# Mmp8 (Neutrophil collagenase) in Mus musculus [O70138]

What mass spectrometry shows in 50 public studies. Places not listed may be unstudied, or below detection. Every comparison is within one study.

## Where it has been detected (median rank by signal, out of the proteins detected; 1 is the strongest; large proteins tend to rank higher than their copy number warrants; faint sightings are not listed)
• calvaria  rank 110 of 4600 (1 study)
• bone marrow neutrophils  rank 100 of 3700 (4 studies, 43 to 340)
• forearm bone  rank 170 of 6400 (1 study)
• pelvis  rank 170 of 6100 (1 study)
• blood myeloid cells  rank 200 of 6000 (1 study)
• Hoxb8-derived neutrophils  rank 270 of 3900 (1 study)
• femur  rank 280 of 3700 (2 studies, 170 to 400)
• urine  rank 370 of 2000 (1 study)
• bone marrow  rank 440 of 2600 (5 studies, 260 to 970)
• synovial fluid  rank 380 of 2000 (1 study)
• lineage-negative bone marrow cells  rank 630 of 4000 (1 study)
• bone marrow myeloid cells  rank 180 of 300 (1 study)
• saliva  rank 590 of 2700 (1 study)
• lung neutrophils  rank 800 of 4000 (2 studies, 170 to 1400)
• monocytic MDSCs  rank 590 of 1900 (1 study)
• blood serum  rank 520 of 790 (2 studies, 320 to 730)
• cecal contents (microbial community with Mus musculus)  rank 950 of 1800 (1 study)
• preosteoclasts  rank 1700 of 5600 (1 study)
• bronchoalveolar lavage fluid  rank 1100 of 1900 (2 studies, 600 to 1700)
• spleen  rank 3400 of 7800 (8 studies, middle half 2900 to 4000)
• lung  rank 3400 of 7000 (9 studies, middle half 2700 to 3600)
• colon  rank 3500 of 7500 (1 study)
• colon epithelial cells  rank 4300 of 7700 (1 study)

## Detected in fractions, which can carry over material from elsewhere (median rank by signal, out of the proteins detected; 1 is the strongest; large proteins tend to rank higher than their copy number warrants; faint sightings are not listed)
• bone marrow neutrophils, neutrophil extracellular traps (Mus musculus with SFTS virus)  rank 100 of 4200 (1 study)
• bone marrow neutrophils, neutrophil extracellular traps  rank 180 of 4600 (1 study)
• bone marrow c-Kit+ cells, culture medium  rank 200 of 1000 (1 study)
• bone marrow, membranes  rank 2500 of 8900 (1 study)

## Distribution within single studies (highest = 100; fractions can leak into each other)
• bone marrow 100, lung 21, spleen 18

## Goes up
• blood plasma of C57BL/6 (Black) mice; 12 days after Trypanosoma brucei brucei infection vs before infection, in control Black mice: 6.6-fold (n=3)
• bronchoalveolar lavage fluid of mice; LPS (48 h) vs unchallenged, wild type mice: 7.6-fold
• bronchoalveolar lavage fluid of mice; LPS (48 h) vs unchallenged, mannose receptor knockout mice: 12-fold
• FFPE colon tissue of mice; DSS colitis vs untreated: quantified only in DSS (n=3)
• decellularized extracellular matrix of colon from mice; DSS colitis day 10 vs healthy: 3.6-fold (n=5)
• decellularized extracellular matrix of colon from mice; DSS colitis day 80 vs healthy: 83-fold (n=5)
• Lin-negative leukemia stem cells sorted from spleens of leukemic mice; Slc6a6 (TauT) knockout vs wild type: 2.2-fold (n=5)
• livers of adult female mice after 24 h fasting; hepatocyte Tsc1 knockout with RagA GTP vs wild type: 2.4-fold (n=4)
• purified monocytic myeloid-derived suppressor cells differentiated ex vivo from bone marrow of C57BL/6 mice vs ex vivo differentiated bone marrow-derived myeloid cells of C57BL/6 mice cultured in B16F0-MCSF conditioned medium; monocytic MDSC vs TAM: 6.1-fold (n=3)
• spleen of C57BL/6J mice; 4 weeks vs 1 week of age: 1.5-fold (n=10)

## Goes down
• membrane fraction of bone marrow cells from INR leukemic mice cultured ex vivo; methyl beta-cyclodextrin (24 h) vs vehicle: 1.6-fold (n=3)
• membrane fraction of bone marrow cells from INR leukemic mice co-cultured with bone marrow endothelial cells; Compound 27 Elovl1 inhibitor (7 days) vs vehicle: 1.6-fold (n=3)
• lung of adult C57BL/6J mice; bleomycin (21 days) vs PBS, in wild type: 1.3-fold (n=3)
• back skin of adult mice; zileuton vs vehicle gel, both with imiquimod: 2.8-fold (n=6)
• back skin of adult mice; cligosiban vs vehicle gel, both with imiquimod: 2.5-fold (n=6)
• back skin of adult mice; anti-IL-17RA antibody vs vehicle gel, both with imiquimod: 4-fold (n=6)